**Arabidopsis thaliana At2g25310 – ER membrane protein complex subunit-like protein (DUF2012)**

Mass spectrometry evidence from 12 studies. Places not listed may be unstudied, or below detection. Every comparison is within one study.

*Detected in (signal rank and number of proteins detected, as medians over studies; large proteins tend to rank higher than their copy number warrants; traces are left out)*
root | rank 2200 of 7600 (3 studies, 1300 to 3200)
shoot | rank 2300 of 6000 (3 studies, 2000 to 3600)
whole plant | rank 2200 of 4600 (4 studies, 1900 to 2700)
seedling | rank 2600 of 5000 (3 studies, 2300 to 4000)
seed | rank 3800 of 7800 (1 study)

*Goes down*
seedlings of Arabidopsis thaliana Col-0 | 150 mM NaCl for 2 days vs untreated, in Col-0 | 1.9-fold (n=3)